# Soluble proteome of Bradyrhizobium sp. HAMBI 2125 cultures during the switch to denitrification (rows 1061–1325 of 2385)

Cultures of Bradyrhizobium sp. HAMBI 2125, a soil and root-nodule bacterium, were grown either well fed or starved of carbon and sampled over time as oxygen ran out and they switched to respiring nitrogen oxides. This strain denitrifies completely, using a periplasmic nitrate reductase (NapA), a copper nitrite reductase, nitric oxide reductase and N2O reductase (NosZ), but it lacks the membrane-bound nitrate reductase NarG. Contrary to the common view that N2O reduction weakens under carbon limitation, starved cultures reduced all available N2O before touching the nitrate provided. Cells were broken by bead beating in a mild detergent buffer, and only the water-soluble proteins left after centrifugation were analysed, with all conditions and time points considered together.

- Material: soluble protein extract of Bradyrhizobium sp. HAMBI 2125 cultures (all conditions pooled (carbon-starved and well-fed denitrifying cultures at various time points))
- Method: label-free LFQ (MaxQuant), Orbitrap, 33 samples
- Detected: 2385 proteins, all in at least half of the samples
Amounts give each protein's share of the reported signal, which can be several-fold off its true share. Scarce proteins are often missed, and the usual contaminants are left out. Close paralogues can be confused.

Rank	Gene or accession	Protein name	Abundance (%)	Seen in
1061	376.73.peg.7912_1	Pyruvate dehydrogenase (quinone) (EC 1.2.5.1)	0.018	33/33
1062	376.73.peg.6587_1	Septum formation protein Maf	0.018	33/33
1063	376.73.peg.2477_1	ABC transporter, substrate-binding protein (cluster 5, nickel/peptides/opines)	0.018	32/33
1064	376.73.peg.1752_1	Urea ABC transporter, substrate binding protein UrtA	0.018	33/33
1065	376.73.peg.2056_1	Methylcrotonyl-CoA carboxylase biotin-containing subunit (EC 6.4.1.4)	0.018	33/33
1066	376.73.peg.4594_1	hypothetical protein	0.018	33/33
1067	376.73.peg.4790_1	TRAP-type C4-dicarboxylate transport system, periplasmic component	0.018	26/33
1068	376.73.peg.4037_1	hypothetical protein	0.018	33/33
1069	376.73.peg.4241_1	Uracil phosphoribosyltransferase (EC 2.4.2.9)	0.018	33/33
1070	376.73.peg.3621_1	Putative hydrolase	0.018	29/33
1071	376.73.peg.7716_1	putative haloacetate dehalogenase (EC 3.8.1.3)	0.018	33/33
1072	376.73.peg.1013_1	Type cbb3 cytochrome oxidase biogenesis protein CcoG, involved in Cu oxidation	0.018	28/33
1073	376.73.peg.4268_1	Hydroxyproline dehydratase putative	0.018	33/33
1074	376.73.peg.6151_1	Imidazolonepropionase (EC 3.5.2.7)	0.018	18/33
1075	376.73.peg.2862_1	hypothetical protein	0.018	30/33
1076	376.73.peg.5854_1	Enoyl-CoA hydratase (EC 4.2.1.17)	0.018	33/33
1077	376.73.peg.2512_1	hypothetical protein	0.018	32/33
1078	376.73.peg.4070_1	Dienelactone hydrolase family protein	0.018	33/33
1079	376.73.peg.3505_1	probable amidase	0.018	30/33
1080	376.73.peg.3489_1	Conserved hypothetical protein, gene in Ubiquinol-cytochrome C chaperone locus	0.018	32/33
1081	376.73.peg.5074_1	DNA topoisomerase I (EC 5.99.1.2)	0.018	33/33
1082	376.73.peg.8258_1	3(2),5-bisphosphate nucleotidase (EC 3.1.3.7)	0.018	33/33
1083	376.73.peg.4328_1	3-ketoacyl-CoA thiolase (EC 2.3.1.16) @ Acetyl-CoA acetyltransferase (EC 2.3.1.9)	0.018	33/33
1084	376.73.peg.2831_1	Aldehyde dehydrogenase (EC 1.2.1.3)	0.018	33/33
1085	376.73.peg.2572_1	Pyridoxamine 5-phosphate oxidase (EC 1.4.3.5)	0.018	33/33
1086	376.73.peg.5430_1	ABC transporter, permease protein	0.018	33/33
1087	376.73.peg.914_1	Histone-like nucleoid-structuring protein H-NS	0.018	30/33
1088	376.73.peg.4170_1	Alpha-methylacyl-CoA racemase (EC 5.1.99.4)	0.018	28/33
1089	376.73.peg.3473_1	Porphobilinogen synthase (EC 4.2.1.24)	0.018	33/33
1090	376.73.peg.5069_1	Nitrilotriacetate monooxygenase component A (EC 1.14.13.-)	0.018	31/33
1091	376.73.peg.7468_1	peptidase S49	0.018	33/33
1092	376.73.peg.7527_1	hypothetical protein	0.018	33/33
1093	376.73.peg.1978_1	Aspartate aminotransferase (EC 2.6.1.1)	0.018	33/33
1094	376.73.peg.3508_1	hypothetical protein	0.017	33/33
1095	376.73.peg.2325_1	hypothetical protein	0.017	33/33
1096	376.73.peg.1970_1	Topoisomerase IV subunit B (EC 5.99.1.-)	0.017	33/33
1097	376.73.peg.7566_1	Dehydratase, IlvD/Edd family	0.017	31/33
1098	376.73.peg.2177_1	Truncated hemoglobins	0.017	27/33
1099	376.73.peg.3893_1	Diaminopimelate decarboxylase (EC 4.1.1.20)	0.017	33/33
1100	376.73.peg.8354_1	hypothetical protein	0.017	33/33
1101	376.73.peg.2096_1	Putative oxidoreductase	0.017	32/33
1102	376.73.peg.5741_1	Glycogen phosphorylase (EC 2.4.1.1)	0.017	33/33
1103	376.73.peg.6344_1	Glutathione S-transferase (EC 2.5.1.18)	0.017	26/33
1104	376.73.peg.3154_1	hypothetical protein	0.017	32/33
1105	376.73.peg.8417_1	Protein YicC	0.017	33/33
1106	376.73.peg.3314_1	Two-component transcriptional response regulator, LuxR family	0.017	33/33
1107	376.73.peg.2072_1	ABC transporter, substrate-binding protein (cluster 10, nitrate/sulfonate/bicarbonate)	0.017	33/33
1108	376.73.peg.8329_1	NADH:ubiquinone oxidoreductase 17.2 kD subunit	0.017	33/33
1109	376.73.peg.6878_1	N-acetylglucosamine-1-phosphate uridyltransferase (EC 2.7.7.23) / Glucosamine-1-phosphate N-acetyltransferase (EC 2.3.1.157)	0.017	33/33
1110	376.73.peg.5955_1	NAD kinase (EC 2.7.1.23)	0.017	33/33
1111	376.73.peg.7000_1	tRNA-modifying protein YgfZ	0.017	33/33
1112	376.73.peg.1830_1	N-acylneuraminate cytidylyltransferase (EC 2.7.7.43)	0.017	33/33
1113	376.73.peg.6132_1	Cytochrome c-type protein NapC	0.017	24/33
1114	376.73.peg.4997_1	hypothetical protein	0.017	33/33
1115	376.73.peg.6443_1	Homodimeric efflux ABC transporter, ATP-binding/permease protein	0.017	33/33
1116	376.73.peg.5756_1	Translation elongation factor LepA	0.017	33/33
1117	376.73.peg.3439_1	Methyl-accepting chemotaxis sensor/transducer protein	0.017	33/33
1118	376.73.peg.6086_1	TRAP dicarboxylate transporter, DctM subunit, unknown substrate 6	0.017	33/33
1119	376.73.peg.8357_1	hypothetical protein	0.017	33/33
1120	376.73.peg.7835_1	2-polyprenyl-6-methoxyphenol hydroxylase and related FAD-dependent oxidoreductases	0.017	33/33
1121	376.73.peg.4716_1	TRAP-type C4-dicarboxylate transport system, periplasmic component	0.017	31/33
1122	376.73.peg.999_1	Oligopeptide ABC transporter, periplasmic oligopeptide-binding protein OppA (TC 3.A.1.5.1)	0.017	22/33
1123	376.73.peg.3227_1	Gfa-like protein	0.017	19/33
1124	376.73.peg.3804_1	response regulator in two-component regulatory system with PhoQ	0.017	33/33
1125	376.73.peg.4240_1	Possible pyrimidine-degrading protein DUF1688	0.017	32/33
1126	376.73.peg.5680_1	hypothetical protein	0.017	33/33
1127	376.73.peg.3001_1	hypothetical protein	0.017	32/33
1128	376.73.peg.8274_1	DNA uptake lipoprotein ComL	0.017	33/33
1129	376.73.peg.6399_1	Uncharacterized protein YjgR	0.017	32/33
1130	376.73.peg.2181_1	Isoquinoline 1-oxidoreductase beta subunit (EC 1.3.99.16)	0.017	33/33
1131	376.73.peg.4340_1	hypothetical protein	0.017	33/33
1132	376.73.peg.6439_1	MotA/TolQ/ExbB proton channel family protein, probably associated with flagella	0.017	33/33
1133	376.73.peg.7724_1	Indolepyruvate ferredoxin oxidoreductase, alpha and beta subunits	0.017	33/33
1134	376.73.peg.7585_1	hypothetical protein	0.017	33/33
1135	376.73.peg.7261_1	ABC transporter, ATP-binding protein 2 (cluster 4, leucine/isoleucine/valine/benzoate)	0.017	32/33
1136	376.73.peg.3588_1	Exopolyphosphatase (EC 3.6.1.11)	0.017	33/33
1137	376.73.peg.6824_1	Protein translocase subunit SecF	0.017	33/33
1138	376.73.peg.8022_1	hypothetical protein	0.017	28/33
1139	376.73.peg.6471_1	Allophanate hydrolase 2 subunit 1 (EC 3.5.1.54)	0.017	33/33
1140	376.73.peg.806_1	2-keto-3-deoxy-D-arabino-heptulosonate-7-phosphate synthase II (EC 2.5.1.54)	0.016	33/33
1141	376.73.peg.2573_1	short-chain alcohol dehydrogenase	0.016	33/33
1142	376.73.peg.7728_1		0.016	33/33
1143	376.73.peg.3906_1	Cyclohexadienyl dehydrogenase (EC 1.3.1.12)(EC 1.3.1.43)	0.016	33/33
1144	376.73.peg.3224_1	Nitrogen regulatory protein P-II, GlnK	0.016	32/33
1145	376.73.peg.1243_1	SUN-family protein, putative RNA methyltransferase (EC 2.1.1.-)	0.016	33/33
1146	376.73.peg.4280_1	ABC transporter, substrate-binding protein (cluster 1, maltose/g3p/polyamine/iron)	0.016	20/33
1147	376.73.peg.5106_1	Dioxygenases related to 2-nitropropane dioxygenase	0.016	33/33
1148	376.73.peg.2348_1	UPF0229 protein YeaH	0.016	20/33
1149	376.73.peg.3354_1	hypothetical protein	0.016	28/33
1150	376.73.peg.5581_1	Tripartite tricarboxylate transporter TctC family	0.016	21/33
1151	376.73.peg.7299_1	D-3-phosphoglycerate dehydrogenase (EC 1.1.1.95)	0.016	28/33
1152	376.73.peg.1527_1	Oxidoreductase	0.016	33/33
1153	376.73.peg.8154_1	Cyclohexanone monooxygenase (EC 1.14.13.22)	0.016	20/33
1154	376.73.peg.3433_1	hypothetical protein	0.016	18/33
1155	376.73.peg.3117_1	hypothetical protein	0.016	33/33
1156	376.73.peg.3185_1	Protein of unknown function DUF55	0.016	31/33
1157	376.73.peg.7597_1	NAD/NADP dependent oxidoreductase	0.016	33/33
1158	376.73.peg.8214_1	hypothetical protein	0.016	32/33
1159	376.73.peg.4650_1	Peptide chain release factor 2 @ programmed frameshift-containing	0.016	33/33
1160	376.73.peg.2506_1	Acyl-coenzyme A thioesterase PaaD (Pse.pu.) (E. coli PaaI)	0.016	32/33
1161	376.73.peg.1968_1	hypothetical protein	0.016	31/33
1162	376.73.peg.3156_1	Pyrroline-5-carboxylate reductase (EC 1.5.1.2)	0.016	31/33
1163	376.73.peg.5698_1	FIG017823: ATPase, MoxR family	0.016	33/33
1164	376.73.peg.2988_1	FIG003003: hypothetical protein	0.016	33/33
1165	376.73.peg.1021_1	Two-component nitrogen fixation transcriptional regulator FixJ	0.016	26/33
1166	376.73.peg.5892_1	hypothetical protein	0.016	33/33
1167	376.73.peg.3939_1	Amino deacylase	0.016	33/33
1168	376.73.peg.7399_1	Benzoate transport, extracellular ligand-binding receptor	0.016	21/33
1169	376.73.peg.5052_1	tRNA (adenine(37)-N6)-methyltransferase	0.016	33/33
1170	376.73.peg.3651_1	Phytoene synthase (EC 2.5.1.32)	0.016	33/33
1171	376.73.peg.7588_1	D-3-phosphoglycerate dehydrogenase (EC 1.1.1.95)	0.016	33/33
1172	376.73.peg.3684_1	Two-component system sensor histidine kinase/response regulator hybrid	0.016	33/33
1173	376.73.peg.7291_1	Putative heme iron utilization protein	0.016	29/33
1174	376.73.peg.795_1	Cysteinyl-tRNA synthetase (EC 6.1.1.16)	0.016	33/33
1175	376.73.peg.7362_1	Succinate dehydrogenase hydrophobic membrane anchor protein	0.016	31/33
1176	376.73.peg.1826_1	Putative oxidoreductase	0.016	33/33
1177	376.73.peg.5829_1	proteinase IV	0.016	33/33
1178	376.73.peg.5177_1	3-methylmercaptopropionyl-CoA ligase (EC 6.2.1.44) of DmdB1 type	0.016	31/33
1179	376.73.peg.8423_1	Flagellar biosynthesis protein FliP	0.016	18/33
1180	376.73.peg.6368_1	Uncharacterized UPF0118 membrane protein	0.016	25/33
1181	376.73.peg.4094_1	Uricase (urate oxidase) (EC 1.7.3.3)	0.016	33/33
1182	376.73.peg.1834_1	Coenzyme A ligase	0.016	26/33
1183	376.73.peg.3158_1	6,7-dimethyl-8-ribityllumazine synthase paralog	0.016	33/33
1184	376.73.peg.4397_1	hypothetical protein	0.016	21/33
1185	376.73.peg.4479_1	Lipoprotein-releasing system ATP-binding protein LolD	0.016	33/33
1186	376.73.peg.1828_1	hypothetical protein	0.016	33/33
1187	376.73.peg.8550_1	Enoyl-CoA hydratase (EC 4.2.1.17)	0.016	20/33
1188	376.73.peg.7483_1	Acyl-CoA dehydrogenase	0.016	32/33
1189	376.73.peg.2169_1	Tungstate ABC transporter, substrate-binding protein	0.016	33/33
1190	376.73.peg.3787_1	Short-chain dehydrogenase, associated with 2-hydroxychromene-2-carboxylate isomerase family protein	0.016	33/33
1191	376.73.peg.3567_1	Periplasmic chaperone and peptidyl-prolyl cis-trans isomerase of outer membrane proteins SurA (EC 5.2.1.8)	0.016	32/33
1192	376.73.peg.6523_1	L-carnitine dehydratase/bile acid-inducible protein F	0.016	33/33
1193	376.73.peg.4726_1	Enoyl-CoA hydratase (EC 4.2.1.17)	0.016	33/33
1194	376.73.peg.756_1	FIG00440100: hypothetical protein	0.015	31/33
1195	376.73.peg.8496_1	Phosphatidylethanolamine N-methyltransferase (EC 2.1.1.17)	0.015	33/33
1196	376.73.peg.1998_1	Dehydrogenase	0.015	33/33
1197	376.73.peg.924_1	Conserved hypothetical protein potentially related to ribose or hydroxymethylpyrimidine metabolism	0.015	18/33
1198	376.73.peg.2237_1	Stress response diiron-containing protein YciF	0.015	18/33
1199	376.73.peg.7962_1	Sensory box histidine kinase/response regulator	0.015	33/33
1200	376.73.peg.7913_1	2-dehydro-3-deoxyphosphogalactonate aldolase (EC 4.1.2.21)	0.015	33/33
1201	376.73.peg.1466_1	Methionine gamma-lyase (EC 4.4.1.11)	0.015	31/33
1202	376.73.peg.8243_1	RidA/YER057c/UK114 superfamily protein	0.015	17/33
1203	376.73.peg.3745_1	Acyl CoA:acetate/3-ketoacid CoA transferase, beta subunit	0.015	32/33
1204	376.73.peg.7598_1	Amidophosphoribosyltransferase (EC 2.4.2.14)	0.015	33/33
1205	376.73.peg.3337_1	MBL-fold metallo-hydrolase superfamily	0.015	32/33
1206	376.73.peg.7680_1	33 kDa chaperonin HslO	0.015	32/33
1207	376.73.peg.4174_1	Fumarylacetoacetase (EC 3.7.1.2)	0.015	32/33
1208	376.73.peg.4622_1	ATP-dependent RNA helicase Atu1833	0.015	33/33
1209	376.73.peg.4096_1	Xanthine dehydrogenase iron-sulfur subunit (EC 1.17.1.4) / Xanthine dehydrogenase, molybdenum binding subunit (EC 1.17.1.4)	0.015	33/33
1210	376.73.peg.1104_1	Nitrogenase (molybdenum-iron) beta chain (EC 1.18.6.1)	0.015	17/33
1211	376.73.peg.869_1	histone-like nucleoid-structuring protein H-NS	0.015	31/33
1212	376.73.peg.2946_1	Altronate dehydratase (EC 4.2.1.7)	0.015	29/33
1213	376.73.peg.2916_1	Enoyl-CoA hydratase (EC 4.2.1.17)	0.015	31/33
1214	376.73.peg.3876_1	Branched-chain amino acid transport ATP-binding protein LivF (TC 3.A.1.4.1)	0.015	30/33
1215	376.73.peg.3007_1	Carbon monoxide oxidation accessory protein CoxD	0.015	33/33
1216	376.73.peg.7452_1	Isocitrate lyase (EC 4.1.3.1)	0.015	21/33
1217	376.73.peg.3525_1	NADH pyrophosphatase (EC 3.6.1.22), decaps 5-NAD modified RNA	0.015	33/33
1218	376.73.peg.1714_1	Dihydropyrimidinase (EC 3.5.2.2) @ D-hydantoinase (EC 3.5.2.2)	0.015	33/33
1219	376.73.peg.2344_1	Ligand-binding SRPBCC domain protein family	0.015	30/33
1220	376.73.peg.6152_1	Formiminoglutamic iminohydrolase (EC 3.5.3.13)	0.015	18/33
1221	376.73.peg.3364_1	Tol-Pal system protein TolQ	0.015	33/33
1222	376.73.peg.5014_1	UDP-N-acetylglucosamine--N-acetylmuramyl-(pentapeptide) pyrophosphoryl-undecaprenol N-acetylglucosamine transferase (EC 2.4.1.227)	0.015	33/33
1223	376.73.peg.3003_1	Molybdopterin molybdenumtransferase (EC 2.10.1.1) / Molybdenum cofactor cytidylyltransferase (EC 2.7.7.76)	0.015	32/33
1224	376.73.peg.7338_1	ATP-dependent Clp protease ATP-binding subunit ClpA	0.015	33/33
1225	376.73.peg.7792_1	Glucose-1-phosphate adenylyltransferase (EC 2.7.7.27)	0.015	24/33
1226	376.73.peg.3589_1	Polyphosphate kinase (EC 2.7.4.1)	0.015	33/33
1227	376.73.peg.6616_1	GDP-L-fucose synthetase (EC 1.1.1.271)	0.015	33/33
1228	376.73.peg.6988_1	similar to D-proline reductase, 26 kDa subunit	0.015	33/33
1229	376.73.peg.7041_1	Branched-chain amino acid aminotransferase (EC 2.6.1.42)	0.015	33/33
1230	376.73.peg.6657_1	Pirin	0.015	33/33
1231	376.73.peg.2908_1	Glutathione S-transferase (EC 2.5.1.18)	0.015	33/33
1232	376.73.peg.2717_1	Glycerol ABC transporter, ATP-binding protein GlpT	0.015	33/33
1233	376.73.peg.6464_1	Response regulator NasT	0.015	31/33
1234	376.73.peg.6219_1	3-isopropylmalate dehydratase large subunit (EC 4.2.1.33)	0.015	32/33
1235	376.73.peg.7305_1	UDP-3-O-[3-hydroxymyristoyl] glucosamine N-acyltransferase (EC 2.3.1.191)	0.015	27/33
1236	376.73.peg.2054_1	Isovaleryl-CoA dehydrogenase (EC 1.3.8.4)	0.015	33/33
1237	376.73.peg.3522_1	3-oxoacyl-[acyl-carrier protein] reductase (EC 1.1.1.100)	0.015	33/33
1238	376.73.peg.2976_1	Putative stomatin/prohibitin-family membrane protease subunit PA4582	0.015	33/33
1239	376.73.peg.7926_1	Ligand-binding SRPBCC domain protein family	0.015	33/33
1240	376.73.peg.7899_1	Glycosyl transferase, group 2 family	0.015	32/33
1241	376.73.peg.2081_1	hypothetical protein	0.015	19/33
1242	376.73.peg.3091_1	Beta-lactamase class C-like and penicillin binding proteins (PBPs) superfamily	0.015	18/33
1243	376.73.peg.764_1	putative iron-regulated membrane protein	0.015	18/33
1244	376.73.peg.3382_1	PhnB protein	0.015	18/33
1245	376.73.peg.1803_1	Transketolase, C-terminal section (EC 2.2.1.1)	0.015	33/33
1246	376.73.peg.2910_1	Acyl-CoA dehydrogenase	0.015	30/33
1247	376.73.peg.8232_1	Cobalt-zinc-cadmium resistance protein CzcA	0.015	33/33
1248	376.73.peg.3623_1	Probable Co/Zn/Cd efflux system membrane fusion protein	0.015	33/33
1249	376.73.peg.7168_1	Phosphate starvation-inducible protein PhoH, predicted ATPase	0.015	33/33
1250	376.73.peg.5496_1	Imidazole glycerol phosphate synthase amidotransferase subunit (EC 2.4.2.-)	0.015	33/33
1251	376.73.peg.5499_1	Phosphoribosyl-ATP pyrophosphatase (EC 3.6.1.31)	0.015	32/33
1252	376.73.peg.2851_1	ATP-dependent RNA helicase RhlE	0.014	19/33
1253	376.73.peg.4062_1	TRAP-type C4-dicarboxylate transport system, small permease component	0.014	33/33
1254	376.73.peg.3799_1	AMP nucleosidase (EC 3.2.2.4)	0.014	23/33
1255	376.73.peg.3349_1	ABC transporter, substrate-binding protein (cluster 5, nickel/peptides/opines)	0.014	33/33
1256	376.73.peg.6818_1	hippurate hydrolase	0.014	32/33
1257	376.73.peg.6404_1	Dihydroneopterin aldolase (EC 4.1.2.25)	0.014	33/33
1258	376.73.peg.2507_1	Phenylacetate-coenzyme A ligase (EC 6.2.1.30)	0.014	18/33
1259	376.73.peg.6812_1	Peptidase, M20/M25/M40 family	0.014	33/33
1260	376.73.peg.5446_1	Diaminopimelate epimerase (EC 5.1.1.7)	0.014	33/33
1261	376.73.peg.7563_1	ABC transporter, substrate-binding protein (cluster 10, nitrate/sulfonate/bicarbonate)	0.014	19/33
1262	376.73.peg.6236_1	Bll3711 protein	0.014	33/33
1263	376.73.peg.6161_1	Peptide-methionine (S)-S-oxide reductase MsrA (EC 1.8.4.11)	0.014	33/33
1264	376.73.peg.5842_1	Small heat shock protein	0.014	33/33
1265	376.73.peg.6406_1	Methylmalonyl-CoA mutase small subunit, MutA (EC 5.4.99.2)	0.014	33/33
1266	376.73.peg.2722_1	Glycerol-3-phosphate regulon repressor GlpR	0.014	18/33
1267	376.73.peg.6396_1	Ribulose-5-phosphate 4-epimerase and related epimerases and aldolases	0.014	33/33
1268	376.73.peg.5021_1	UDP-N-acetylmuramoylalanyl-D-glutamate--2,6-diaminopimelate ligase (EC 6.3.2.13)	0.014	33/33
1269	376.73.peg.3861_1	5,10-methylenetetrahydrofolate reductase (EC 1.5.1.20)	0.014	33/33
1270	376.73.peg.5498_1	Imidazole glycerol phosphate synthase cyclase subunit HisF	0.014	33/33
1271	376.73.peg.1759_1	Short-chain dehydrogenase/reductase SDR	0.014	28/33
1272	376.73.peg.7741_1	4-hydroxythreonine-4-phosphate dehydrogenase (EC 1.1.1.262)	0.014	33/33
1273	376.73.peg.2149_1	Imidazolonepropionase (EC 3.5.2.7)	0.014	19/33
1274	376.73.peg.4730_1	Enoyl-CoA hydratase (EC 4.2.1.17)	0.014	33/33
1275	376.73.peg.2055_1	Methylcrotonyl-CoA carboxylase carboxyl transferase subunit (EC 6.4.1.4)	0.014	33/33
1276	376.73.peg.5886_1	Dehydrogenase	0.014	33/33
1277	376.73.peg.777_1	Putrescine ABC transporter putrescine-binding protein PotF (TC 3.A.1.11.2)	0.014	33/33
1278	376.73.peg.5935_1	Cytochrome O ubiquinol oxidase subunit II (EC 1.10.3.-)	0.014	33/33
1279	376.73.peg.2830_1	Oxidoreductase	0.014	33/33
1280	376.73.peg.2911_1	hypothetical protein	0.014	19/33
1281	376.73.peg.3875_1	ABC transporter, ATP-binding protein 1 (cluster 4, leucine/isoleucine/valine/benzoate)	0.014	27/33
1282	376.73.peg.2525_1	Dehydrogenases with different specificities (related to short-chain alcohol dehydrogenases)	0.014	33/33
1283	376.73.peg.4531_1	Transcriptional regulator	0.014	32/33
1284	376.73.peg.6518_1	acyl-CoA dehydrogenase, putative phosphotransferase	0.014	33/33
1285	376.73.peg.1233_1	Glycerol-3-phosphate ABC transporter, substrate-binding protein UgpB	0.014	24/33
1286	376.73.peg.2451_1	hypothetical protein	0.014	26/33
1287	376.73.peg.6573_1	Putative oxidoreductase	0.014	33/33
1288	376.73.peg.3536_1	Glutathione S-transferase (EC 2.5.1.18)	0.014	32/33
1289	376.73.peg.6440_1	MotB-like protein Atu3746	0.014	33/33
1290	376.73.peg.2748_1	hypothetical protein	0.014	33/33
1291	376.73.peg.6222_1	hypothetical protein	0.014	30/33
1292	376.73.peg.5587_1	5-methylthioadenosine phosphorylase (EC 2.4.2.28)	0.014	32/33
1293	376.73.peg.7946_1	Aspartate-semialdehyde dehydrogenase (EC 1.2.1.11)	0.014	33/33
1294	376.73.peg.5899_1	Oleate hydratase (EC 4.2.1.53)	0.014	33/33
1295	376.73.peg.6448_1	Diguanylate cyclase/phosphodiesterase domain 2 (EAL)	0.014	33/33
1296	376.73.peg.5704_1	hypothetical protein	0.014	29/33
1297	376.73.peg.7228_1	Glutathione peroxidase (EC 1.11.1.9)	0.014	18/33
1298	376.73.peg.2716_1	Glycerol ABC transporter, permease protein GlpP	0.014	33/33
1299	376.73.peg.6252_1	NADPH-dependent FMN reductase	0.014	33/33
1300	376.73.peg.3633_1	N-acetyl-L,L-diaminopimelate deacetylase (EC 3.5.1.47)	0.014	33/33
1301	376.73.peg.478_1	Ribosomal silencing factor RsfA	0.014	30/33
1302	376.73.peg.3085_1	YrbA protein	0.014	33/33
1303	376.73.peg.4698_1	RidA/YER057c/UK114 superfamily protein	0.014	19/33
1304	376.73.peg.1215_1	Threonine dehydrogenase and related Zn-dependent dehydrogenases	0.014	33/33
1305	376.73.peg.6470_1	Allophanate hydrolase 2 subunit 2 (EC 3.5.1.54)	0.014	33/33
1306	376.73.peg.2693_1	Dolichol-phosphate mannosyltransferase	0.014	33/33
1307	376.73.peg.8250_1	putative beta (1-6) glucans synthase	0.013	33/33
1308	376.73.peg.5775_1	GTP-binding protein Era	0.013	25/33
1309	376.73.peg.4123_1	Cytochrome c552	0.013	29/33
1310	376.73.peg.1817_1	UDP-N,N-diacetylbacillosamine 2-epimerase (hydrolyzing) (EC 3.2.1.184)	0.013	33/33
1311	376.73.peg.6791_1	Peptide chain release factor 1	0.013	33/33
1312	376.73.peg.512_1	hypothetical protein	0.013	33/33
1313	376.73.peg.5823_1	Acetyl-coenzyme A carboxyl transferase beta chain (EC 6.4.1.2)	0.013	33/33
1314	376.73.peg.6525_1	FIG00740931: hypothetical protein	0.013	33/33
1315	376.73.peg.4899_1	Ferredoxin--NADP(+) reductase (EC 1.18.1.2)	0.013	18/33
1316	376.73.peg.3683_1	Two-component transcriptional response regulator, LuxR family	0.013	31/33
1317	376.73.peg.3483_1	Transcription termination protein NusB	0.013	32/33
1318	376.73.peg.6831_1	3-demethylubiquinone-9 3-methyltransferase	0.013	18/33
1319	376.73.peg.5610_1	Luciferase-like monooxygenase YhbW	0.013	28/33
1320	376.73.peg.3499_1	Putative short-chain dehydrogenase	0.013	26/33
1321	376.73.peg.687_1	Protein of unknown function DUF1428	0.013	33/33
1322	376.73.peg.6115_1	ABC transporter, substrate-binding protein (cluster 4, leucine/isoleucine/valine/benzoate)	0.013	18/33
1323	376.73.peg.1628_1	hypothetical protein	0.013	32/33
1324	376.73.peg.3523_1	Muconate cycloisomerase (EC 5.5.1.1)	0.013	33/33
1325	376.73.peg.8133_1	hypothetical protein	0.013	32/33